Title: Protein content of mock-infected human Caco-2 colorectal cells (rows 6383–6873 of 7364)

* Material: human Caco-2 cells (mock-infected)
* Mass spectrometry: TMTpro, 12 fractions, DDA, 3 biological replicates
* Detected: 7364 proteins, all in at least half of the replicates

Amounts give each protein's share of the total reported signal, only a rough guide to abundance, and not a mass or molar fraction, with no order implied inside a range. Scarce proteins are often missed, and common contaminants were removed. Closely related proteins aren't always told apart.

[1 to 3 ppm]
gene,description
ABCA1,Phospholipid-transporting ATPase ABCA1
ABCC10,ATP-binding cassette sub-family C member 10
ABCC3,ATP-binding cassette sub-family C member 3
ABCD4,Lysosomal cobalamin transporter ABCD4
ABHD17B,Alpha/beta hydrolase domain-containing protein 17B
ABL2,Tyrosine-protein kinase ABL2
ACAD10,Acyl-CoA dehydrogenase family member 10
ACHE,Acetylcholinesterase
ACTC1,"Actin, alpha cardiac muscle 1"
ACVR1B,Activin receptor type-1B
ADCY7,Adenylate cyclase type 7
ADGRF1,Adhesion G-protein coupled receptor F1
AEBP2,Zinc finger protein AEBP2
AGAP1,"Arf-GAP with GTPase, ANK repeat and PH domain-containing protein 1"
AGO3,Protein argonaute-3
AGR3,Anterior gradient protein 3
AGT,Angiotensinogen
AKAP10,"A-kinase anchor protein 10, mitochondrial"
ALDH1L2,Mitochondrial 10-formyltetrahydrofolate dehydrogenase
ALKBH1,Nucleic acid dioxygenase ALKBH1
ALKBH8,tRNA (carboxymethyluridine(34)-5-O)-methyltransferase ALKBH8
ALOX5,Polyunsaturated fatty acid 5-lipoxygenase
ANGEL2,Protein angel homolog 2
ANKRD13A,Ankyrin repeat domain-containing protein 13A
ANKRD52,Serine/threonine-protein phosphatase 6 regulatory ankyrin repeat subunit C
ANKS4B,Ankyrin repeat and SAM domain-containing protein 4B
APBB2,Amyloid beta precursor protein binding family B member 2
APC,Adenomatous polyposis coli protein
APOBEC3F,DNA dC->dU-editing enzyme APOBEC-3F
APOL1,Apolipoprotein L1
AQP5,Aquaporin-5
ARHGEF17,Rho guanine nucleotide exchange factor 17
ARL13B,ADP-ribosylation factor-like protein 13B
ARV1,Protein ARV1
ASB9,Ankyrin repeat and SOCS box protein 9
ASF1B,Histone chaperone ASF1B
ASGR2,Asialoglycoprotein receptor 2
ASTE1,Single-strand DNA endonuclease ASTE1
ATAD2B,ATPase family AAA domain-containing protein 2B
ATN1,Atrophin-1
ATP6V0A4,V-type proton ATPase 116 kDa subunit a 4
ATP9B,Probable phospholipid-transporting ATPase IIB
ATRIP,ATR-interacting protein
B3GALT5,"Beta-1,3-galactosyltransferase 5"
B3GNT3,"N-acetyllactosaminide beta-1,3-N-acetylglucosaminyltransferase 3"
BAZ2B,Bromodomain adjacent to zinc finger domain protein 2B
BCLAF3,BCLAF1 and THRAP3 family member 3
BCOR,BCL-6 corepressor
BCORL1,BCL-6 corepressor-like protein 1
BICRA,BRD4-interacting chromatin-remodeling complex-associated protein
BIN3,Bridging integrator 3
BLOC1S4,Biogenesis of lysosome-related organelles complex 1 subunit 4
BLOC1S6,Biogenesis of lysosome-related organelles complex 1 subunit 6
BLTP3B,Bridge-like lipid transfer protein family member 3B
BMI1,Polycomb complex protein BMI-1
BOD1,Biorientation of chromosomes in cell division protein 1
BRCA1,Breast cancer type 1 susceptibility protein
BRCA2,Breast cancer type 2 susceptibility protein
BRF1,Transcription factor IIIB 90 kDa subunit
BRPF3,Bromodomain and PHD finger-containing protein 3
BSCL2,Seipin
BTN3A3,Butyrophilin subfamily 3 member A3
C2orf69,Mitochondrial protein C2orf69
C5orf24,UPF0461 protein C5orf24
CAMSAP1,Calmodulin-regulated spectrin-associated protein 1
CASP10,Caspase-10
CBLB,E3 ubiquitin-protein ligase CBL-B
CBLC,E3 ubiquitin-protein ligase CBL-C
CBX2,Chromobox protein homolog 2
CBX6,Chromobox protein homolog 6
CCDC61,Centrosomal protein CCDC61
CCDC82,Coiled-coil domain-containing protein 82
CCDC85C,Coiled-coil domain-containing protein 85C
CCM2,Cerebral cavernous malformations 2 protein
CD109,CD109 antigen
CD40,Tumor necrosis factor receptor superfamily member 5
CDCA5,Sororin
CDKN2B,Cyclin-dependent kinase 4 inhibitor B
CEP170B,Centrosomal protein of 170 kDa protein B
CEPT1,Choline/ethanolaminephosphotransferase 1
CERS1,Ceramide synthase 1
CFAP36,Cilia- and flagella-associated protein 36
CGNL1,Cingulin-like protein 1
CHKB,Choline/ethanolamine kinase
CHTF8,Chromosome transmission fidelity protein 8 homolog
CIAO3,Cytosolic iron-sulfur assembly component 3
CIZ1,Cip1-interacting zinc finger protein
CLDN7,Claudin-7
CLIC5,Chloride intracellular channel protein 5
CLK3,Dual specificity protein kinase CLK3
CLN5,Bis(monoacylglycero)phosphate synthase CLN5
CNST,Consortin
CORO1A,Coronin-1A
COX11,"Cytochrome c oxidase assembly protein COX11, mitochondrial"
CPA2,Carboxypeptidase A2
CPM,Carboxypeptidase M
CPTP,Ceramide-1-phosphate transfer protein
CRACD,Capping protein-inhibiting regulator of actin dynamics
CRACDL,CRACD-like protein
CRADD,Death domain-containing protein CRADD
CSNK1G3,Casein kinase I isoform gamma-3
CTH,Cystathionine gamma-lyase
CTSL,Procathepsin L
CYP2J2,Cytochrome P450 2J2
CYTH3,Cytohesin-3
DAB2IP,Disabled homolog 2-interacting protein
DCBLD2,"Discoidin, CUB and LCCL domain-containing protein 2"
DCUN1D2,DCN1-like protein 2
DENND2B,DENN domain-containing protein 2B
DEPDC1B,DEP domain-containing protein 1B
DEPDC5,GATOR1 complex protein DEPDC5
DNM1,Dynamin-1
DOT1L,"Histone-lysine N-methyltransferase, H3 lysine-79 specific"
DPY19L3,Protein C-mannosyl-transferase DPY19L3
DPY19L4,Probable C-mannosyltransferase DPY19L4
DTX2,Probable E3 ubiquitin-protein ligase DTX2
DVL1,Segment polarity protein dishevelled homolog DVL-1
DVL3,Segment polarity protein dishevelled homolog DVL-3
DXO,Decapping and exoribonuclease protein
E2F3,Transcription factor E2F3
ECHDC3,"Enoyl-CoA hydratase domain-containing protein 3, mitochondrial"
ENTPD7,Ectonucleoside triphosphate diphosphohydrolase 7
EOGT,EGF domain-specific O-linked N-acetylglucosamine transferase
EPN3,Epsin-3
ERBB3,Receptor tyrosine-protein kinase erbB-3
ERCC5,DNA excision repair protein ERCC-5
ESRRA,Steroid hormone receptor ERR1
EYA3,Protein phosphatase EYA3
FAM120C,Constitutive coactivator of PPAR-gamma-like protein 2
FAM193B,Protein FAM193B
FAM241A,Uncharacterized protein FAM241A
FAM241B,Protein FAM241B
FAM3A,Protein FAM3A
FASTK,Fas-activated serine/threonine kinase
FASTKD1,"FAST kinase domain-containing protein 1, mitochondrial"
FBP1,"Fructose-1,6-bisphosphatase 1"
FBXL19,F-box/LRR-repeat protein 19
FBXO21,F-box only protein 21
FBXO30,F-box only protein 30
FEM1B,Protein fem-1 homolog B
FHIP2B,FHF complex subunit HOOK-interacting protein 2B
FIG4,Polyphosphoinositide phosphatase
FOSL2,Fos-related antigen 2
FOXJ3,Forkhead box protein J3
FRMD5,FERM domain-containing protein 5
FRMD8,FERM domain-containing protein 8
FRS2,Fibroblast growth factor receptor substrate 2
FUT4,"Alpha-(1,3)-fucosyltransferase 4"
FYN,Tyrosine-protein kinase Fyn
FZD6,Frizzled-6
FZD7,Frizzled-7
GABPB1,GA-binding protein subunit beta-1
GALNT10,Polypeptide N-acetylgalactosaminyltransferase 10
GATAD1,GATA zinc finger domain-containing protein 1
GBP1,Guanylate-binding protein 1
GCNT2,"N-acetyllactosaminide beta-1,6-N-acetylglucosaminyl-transferase"
GDPD3,Lysophospholipase D GDPD3
GET1,Guided entry of tail-anchored proteins factor 1
GGNBP2,Gametogenetin-binding protein 2
GIGYF1,GRB10-interacting GYF protein 1
GINM1,Glycoprotein integral membrane protein 1
GIT2,ARF GTPase-activating protein GIT2
GLIPR1,Glioma pathogenesis-related protein 1
GLIPR2,Golgi-associated plant pathogenesis-related protein 1
GMIP,GEM-interacting protein
GNPDA2,Glucosamine-6-phosphate deaminase 2
GPCPD1,Glycerophosphocholine phosphodiesterase GPCPD1
GPN3,GPN-loop GTPase 3
GPR180,Integral membrane protein GPR180
GSTA1,Glutathione S-transferase A1
HEMK2,Methyltransferase HEMK2
HMGXB4,HMG domain-containing protein 4
HRAS,GTPase HRas
HSF2,Heat shock factor protein 2
ID1,DNA-binding protein inhibitor ID-1
IDS,Iduronate 2-sulfatase
IFNGR1,Interferon gamma receptor 1
IFT172,Intraflagellar transport protein 172 homolog
IFT70B,Intraflagellar transport protein 70B
IGFBP7,Insulin-like growth factor-binding protein 7
IKBKB,Inhibitor of nuclear factor kappa-B kinase subunit beta
IMUP,Immortalization up-regulated protein
INA,Alpha-internexin
INAVA,Innate immunity activator protein
ING3,Inhibitor of growth protein 3
INO80B,INO80 complex subunit B
IRAK1,Interleukin-1 receptor-associated kinase 1
IRS1,Insulin receptor substrate 1
IRX2,Iroquois-class homeodomain protein IRX-2
ITFG2,KICSTOR complex protein ITFG2
ITPRIPL2,"Inositol 1,4,5-trisphosphate receptor-interacting protein-like 2"
JADE1,Protein Jade-1
JRKL,Jerky protein homolog-like
JUN,Transcription factor Jun
KAT5,Histone acetyltransferase KAT5
KBTBD6,Kelch repeat and BTB domain-containing protein 6
KCTD10,BTB/POZ domain-containing adapter for CUL3-mediated RhoA degradation protein 3
KCTD15,BTB/POZ domain-containing protein KCTD15
KCTD3,BTB/POZ domain-containing protein KCTD3
KCTD9,BTB/POZ domain-containing protein KCTD9
KDELR3,ER lumen protein-retaining receptor 3
KDM2B,Lysine-specific demethylase 2B
KIF2B,Kinesin-like protein KIF2B
KLHL25,Kelch-like protein 25
KNL1,Outer kinetochore KNL1 complex subunit KNL1
KRIT1,Krev interaction trapped protein 1
L3MBTL2,Lethal(3)malignant brain tumor-like protein 2
L3MBTL3,Lethal(3)malignant brain tumor-like protein 3
LAMA4,Laminin subunit alpha-4
LIMCH1,LIM and calponin homology domains-containing protein 1
LIMK2,LIM domain kinase 2
LRIG3,Leucine-rich repeats and immunoglobulin-like domains protein 3
LRP5,Low-density lipoprotein receptor-related protein 5
LRP8,Low-density lipoprotein receptor-related protein 8
LRRC8D,Volume-regulated anion channel subunit LRRC8D
LSM5,U6 snRNA-associated Sm-like protein LSm5
LYSMD3,LysM and putative peptidoglycan-binding domain-containing protein 3
MAFG,Transcription factor MafG
MANSC1,MANSC domain-containing protein 1
MAP3K6,Mitogen-activated protein kinase kinase kinase 6
MARCHF7,E3 ubiquitin-protein ligase MARCHF7
MBOAT2,Membrane-bound glycerophospholipid O-acyltransferase 2
MBTD1,MBT domain-containing protein 1
MCFD2,Multiple coagulation factor deficiency protein 2
MCRIP2,MAPK regulated corepressor interacting protein 2
MED18,Mediator of RNA polymerase II transcription subunit 18
MED19,Mediator of RNA polymerase II transcription subunit 19
MED25,Mediator of RNA polymerase II transcription subunit 25
MED7,Mediator of RNA polymerase II transcription subunit 7
MEIS2,Homeobox protein Meis2
METTL26,Methyltransferase-like 26
METTL8,"tRNA N(3)-cytidine methyltransferase METTL8, mitochondrial"
MEX3C,RNA-binding E3 ubiquitin-protein ligase MEX3C
MFSD8,Major facilitator superfamily domain-containing protein 8
MGLL,Monoglyceride lipase
MIEF2,Mitochondrial dynamics protein MID49
MINDY3,Ubiquitin carboxyl-terminal hydrolase MINDY-3
MLLT6,Protein AF-17
MLST8,Target of rapamycin complex subunit LST8
MMADHC,Cobalamin trafficking protein CblD
MOCOS,Molybdenum cofactor sulfurase
MRFAP1,MORF4 family-associated protein 1
MROH1,Maestro heat-like repeat-containing protein family member 1
MRPL23,Large ribosomal subunit protein uL23m
MRTFA,Myocardin-related transcription factor A
MTFP1,Mitochondrial fission process protein 1
MTMR3,"Phosphatidylinositol-3,5-bisphosphate 3-phosphatase MTMR3"
MTR,Methionine synthase
MTRF1,"Peptide chain release factor 1, mitochondrial"
MTSS1,Protein MTSS 1
MVB12A,Multivesicular body subunit 12A
MYH7B,Myosin-7B
MYO18B,Unconventional myosin-XVIIIb
MYO9A,Unconventional myosin-IXa
NAA38,"N-alpha-acetyltransferase 38, NatC auxiliary subunit"
NARF,Nuclear prelamin A recognition factor
NBEA,Neurobeachin
NBR1,Next to BRCA1 gene 1 protein
NCBP2AS2,Protein NCBP2AS2
NCCRP1,F-box only protein 50
NCKAP5L,Nck-associated protein 5-like
NCOA2,Nuclear receptor coactivator 2
NCOA4,Nuclear receptor coactivator 4
NDUFAF6,"NADH dehydrogenase (ubiquinone) complex I, assembly factor 6"
NECTIN1,Nectin-1
NET1,Neuroepithelial cell-transforming gene 1 protein
NEU3,Sialidase-3
NEXN,Nexilin
NFIC,Nuclear factor 1 C-type
NFKBIB,NF-kappa-B inhibitor beta
NLK,Serine/threonine-protein kinase NLK
NLRP7,"NACHT, LRR and PYD domains-containing protein 7"
NMES1,Normal mucosa of esophagus-specific gene 1 protein
NOL4L,Nucleolar protein 4-like
NOS1AP,Carboxyl-terminal PDZ ligand of neuronal nitric oxide synthase protein
NSD1,"Histone-lysine N-methyltransferase, H3 lysine-36 specific"
NUS1,Dehydrodolichyl diphosphate synthase complex subunit NUS1
OFD1,Centriole and centriolar satellite protein OFD1
OGDHL,"2-oxoglutarate dehydrogenase-like, mitochondrial"
OIP5,Protein Mis18-beta
OMA1,"Metalloendopeptidase OMA1, mitochondrial"
OTUD3,OTU domain-containing protein 3
P3H3,Prolyl 3-hydroxylase 3
P4HTM,Transmembrane prolyl 4-hydroxylase
PADI2,Protein-arginine deiminase type-2
PAGE4,P antigen family member 4
PAGR1,PAXIP1-associated glutamate-rich protein 1
PAN3,PAN2-PAN3 deadenylation complex subunit PAN3
PANK2,"Pantothenate kinase 2, mitochondrial"
PARD3B,Partitioning defective 3 homolog B
PAXX,Protein PAXX
PCDH1,Protocadherin-1
PCDHGC3,Protocadherin gamma-C3
PDE1C,"Dual specificity calcium/calmodulin-dependent 3',5'-cyclic nucleotide phosphodiesterase 1C"
PDSS1,All trans-polyprenyl-diphosphate synthase PDSS1
PEX10,Peroxisome biogenesis factor 10
PGM2L1,"Glucose 1,6-bisphosphate synthase"
PHF12,PHD finger protein 12
PIGN,GPI ethanolamine phosphate transferase 1
PIGX,"GPI alpha-1,4-mannosyltransferase I, stabilizing subunit"
PJA2,E3 ubiquitin-protein ligase Praja-2
PLAAT3,Phospholipase A and acyltransferase 3
PLEKHJ1,Pleckstrin homology domain-containing family J member 1
PLEKHM1,Pleckstrin homology domain-containing family M member 1
PLPP6,Polyisoprenoid diphosphate/phosphate phosphohydrolase PLPP6
PLXND1,Plexin-D1
PMEPA1,Protein TMEPAI
PNKD,Probable thioesterase PNKD
PNPLA8,Calcium-independent phospholipase A2-gamma
POC5,Centrosomal protein POC5
POLE2,DNA polymerase epsilon subunit 2
POLR3D,DNA-directed RNA polymerase III subunit RPC4
PPM1L,Protein phosphatase 1L
PPP1R16A,Protein phosphatase 1 regulatory subunit 16A
PPP1R37,Protein phosphatase 1 regulatory subunit 37
PPP2R3A,Serine/threonine-protein phosphatase 2A regulatory subunit B'' subunit alpha
PPP3CC,Serine/threonine-protein phosphatase 2B catalytic subunit gamma isoform
PRKACG,cAMP-dependent protein kinase catalytic subunit gamma
PROS1,Vitamin K-dependent protein S
PRPF40B,Pre-mRNA-processing factor 40 homolog B
PRSS22,Brain-specific serine protease 4
PRXL2C,Peroxiredoxin-like 2C
PTCD2,"Pentatricopeptide repeat-containing protein 2, mitochondrial"
PTPN3,Tyrosine-protein phosphatase non-receptor type 3
PTRH1,Peptidyl-tRNA hydrolase
PYCARD,Apoptosis-associated speck-like protein containing a CARD
PYROXD1,Pyridine nucleotide-disulfide oxidoreductase domain-containing protein 1
R3HCC1,R3H and coiled-coil domain-containing protein 1
RAB11FIP4,Rab11 family-interacting protein 4
RAB40C,Ras-related protein Rab-40C
RAB6B,Ras-related protein Rab-6B
RALGAPA2,Ral GTPase-activating protein subunit alpha-2
RALGPS2,Ras-specific guanine nucleotide-releasing factor RalGPS2
RAP2C,Ras-related protein Rap-2c
RAPGEF2,Rap guanine nucleotide exchange factor 2
RASSF8,Ras association domain-containing protein 8
RAVER2,Ribonucleoprotein PTB-binding 2
RBL1,Retinoblastoma-like protein 1
RBM23,Probable RNA-binding protein 23
RBM38,RNA-binding protein 38
RBM4B,RNA-binding protein 4B
RCCD1,RCC1 domain-containing protein 1
RCHY1,RING finger and CHY zinc finger domain-containing protein 1
REST,RE1-silencing transcription factor
RFFL,E3 ubiquitin-protein ligase rififylin
RFX5,DNA-binding protein RFX5
RNASEL,2-5A-dependent ribonuclease
RNF126,E3 ubiquitin-protein ligase RNF126
RNF141,RING finger protein 141
RNF168,E3 ubiquitin-protein ligase RNF168
RNFT1,E3 ubiquitin-protein ligase RNFT1
RP9,Retinitis pigmentosa 9 protein
RTKN2,Rhotekin-2
RUNDC1,RUN domain-containing protein 1
RYBP,RING1 and YY1-binding protein
SAMD1,Sterile alpha motif domain-containing protein 1
SARDH,"Sarcosine dehydrogenase, mitochondrial"
SASH1,SAM and SH3 domain-containing protein 1
SBF2,Myotubularin-related protein 13
SCAI,Protein SCAI
SCAPER,S phase cyclin A-associated protein in the endoplasmic reticulum
SCNM1,Sodium channel modifier 1
SDHAF3,"Succinate dehydrogenase assembly factor 3, mitochondrial"
SEC14L1,SEC14-like protein 1
SELENON,Selenoprotein N
SEMA3C,Semaphorin-3C
SEMA5A,Semaphorin-5A
SEPTIN14,Septin-14
SERPINA5,Plasma serine protease inhibitor
SERPINE2,Glia-derived nexin
SERPING1,Plasma protease C1 inhibitor
SESTD1,SEC14 domain and spectrin repeat-containing protein 1
SETD1A,Histone-lysine N-methyltransferase SETD1A
SETD6,N-lysine methyltransferase SETD6
SGCE,Epsilon-sarcoglycan
SGMS1,Phosphatidylcholine:ceramide cholinephosphotransferase 1
SGO1,Shugoshin 1
SGO2,Shugoshin 2
SH2D3A,SH2 domain-containing protein 3A
SHARPIN,Sharpin
SHKBP1,SH3KBP1-binding protein 1
SHPRH,E3 ubiquitin-protein ligase SHPRH
SIPA1,Signal-induced proliferation-associated protein 1
SIX5,Homeobox protein SIX5
SLBP,Histone RNA hairpin-binding protein
SLC25A35,Solute carrier family 25 member 35
SLC29A2,Equilibrative nucleoside transporter 2
SLC29A3,Equilibrative nucleoside transporter 3
SLC2A2,"Solute carrier family 2, facilitated glucose transporter member 2"
SLC35B3,Adenosine 3'-phospho 5'-phosphosulfate transporter 2
SLC39A1,Zinc transporter ZIP1
SLC6A9,Sodium- and chloride-dependent glycine transporter 1
SLF2,SMC5-SMC6 complex localization factor protein 2
SLFN13,Schlafen family member 13
SMCR8,Guanine nucleotide exchange protein SMCR8
SMURF2,E3 ubiquitin-protein ligase SMURF2
SNRNP35,U11/U12 small nuclear ribonucleoprotein 35 kDa protein
SOD3,Extracellular superoxide dismutase [Cu-Zn]
SOX2,Transcription factor SOX-2
SOX6,Transcription factor SOX-6
SP2,Transcription factor Sp2
SPICE1,Spindle and centriole-associated protein 1
SPTB,"Spectrin beta chain, erythrocytic"
SREBF1,Sterol regulatory element-binding protein 1
SRSF8,Serine/arginine-rich splicing factor 8
STARD3NL,STARD3 N-terminal-like protein
STK17B,Serine/threonine-protein kinase 17B
STXBP5,Syntaxin-binding protein 5
SUGCT,Succinyl-CoA:glutarate CoA-transferase
SUV39H1,Histone-lysine N-methyltransferase SUV39H1
SYTL4,Synaptotagmin-like protein 4
TANGO6,Transport and Golgi organization protein 6 homolog
TAPBPL,Tapasin-related protein
TARBP1,tRNA (guanosine(18)-2'-O)-methyltransferase TARBP1
TASP1,Threonine aspartase 1
TATDN3,Deoxyribonuclease TATDN3
TBC1D2,TBC1 domain family member 2A
TBC1D22A,TBC1 domain family member 22A
TBC1D22B,TBC1 domain family member 22B
TBCEL,Tubulin-specific chaperone cofactor E-like protein
TCF12,Transcription factor 12
TCF7,Transcription factor 7
TCIRG1,V-type proton ATPase 116 kDa subunit a 3
TDRD3,Tudor domain-containing protein 3
TENT2,Poly(A) RNA polymerase GLD2
TFE3,Transcription factor E3
TFPI,Tissue factor pathway inhibitor
TFPI2,Tissue factor pathway inhibitor 2
TGFB1I1,Transforming growth factor beta-1-induced transcript 1 protein
THTPA,Thiamine-triphosphatase
TLK1,Serine/threonine-protein kinase tousled-like 1
TMEM102,Transmembrane protein 102
TMEM115,Transmembrane protein 115
TMEM131L,Transmembrane protein 131-like
TMEM164,Transmembrane protein 164
TMEM238,Transmembrane protein 238
TMEM260,Protein O-mannosyl-transferase TMEM260
TMEM87B,Transmembrane protein 87B
TMEM9B,Transmembrane protein 9B
TMPPE,Transmembrane protein with metallophosphoesterase domain
TNFAIP1,BTB/POZ domain-containing adapter for CUL3-mediated RhoA degradation protein 2
TNFRSF10B,Tumor necrosis factor receptor superfamily member 10B
TNFRSF11A,Tumor necrosis factor receptor superfamily member 11A
TNIP1,TNFAIP3-interacting protein 1
TOR2A,Torsin-2A
TRABD,TraB domain-containing protein
TRAF3IP2,E3 ubiquitin ligase TRAF3IP2
TRIM39,E3 ubiquitin-protein ligase TRIM39
TRIM47,E3 ubiquitin-protein ligase TRIM47
TSC22D1,TSC22 domain family protein 1
TSEN34,tRNA-splicing endonuclease subunit Sen34
TTC14,Tetratricopeptide repeat protein 14
TUBA8,Tubulin alpha-8 chain
TUBGCP6,Gamma-tubulin complex component 6
TWNK,Twinkle mtDNA helicase
TYK2,Non-receptor tyrosine-protein kinase TYK2
U2AF1L4,Splicing factor U2AF 26 kDa subunit
UBE2D3,Ubiquitin-conjugating enzyme E2 D3
UBE2J1,Ubiquitin-conjugating enzyme E2 J1
UBE2L6,Ubiquitin/ISG15-conjugating enzyme E2 L6
UBIAD1,UbiA prenyltransferase domain-containing protein 1
UNC13B,Protein unc-13 homolog B
UQCC3,Ubiquinol-cytochrome-c reductase complex assembly factor 3
USP43,Ubiquitin carboxyl-terminal hydrolase 43
VPS13D,Intermembrane lipid transfer protein VPS13D
VSIG10,V-set and immunoglobulin domain-containing protein 10
VSIR,V-type immunoglobulin domain-containing suppressor of T-cell activation
WDR13,WD repeat-containing protein 13
WDR20,WD repeat-containing protein 20
WDR91,WD repeat-containing protein 91
WNK2,Serine/threonine-protein kinase WNK2
XRCC3,DNA repair protein XRCC3
ZBTB1,Zinc finger and BTB domain-containing protein 1
ZC3H11B,Zinc finger CCCH domain-containing protein 11B
ZDHHC18,Palmitoyltransferase ZDHHC18
ZER1,Protein zer-1 homolog
ZFPM1,Zinc finger protein ZFPM1
ZHX1,Zinc fingers and homeoboxes protein 1
ZHX2,Zinc fingers and homeoboxes protein 2
ZMIZ2,Zinc finger MIZ domain-containing protein 2
ZNF131,Zinc finger protein 131
ZNF143,Zinc finger protein 143
ZNF195,Zinc finger protein 195
ZNF222,Zinc finger protein 222
ZNF292,Zinc finger protein 292
ZNF445,Zinc finger protein 445
ZNF462,Zinc finger protein 462
ZNF624,Zinc finger protein 624
ZNF761,Zinc finger protein 761
ZNHIT3,Zinc finger HIT domain-containing protein 3
ZRSR2,U2 small nuclear ribonucleoprotein auxiliary factor 35 kDa subunit-related protein 2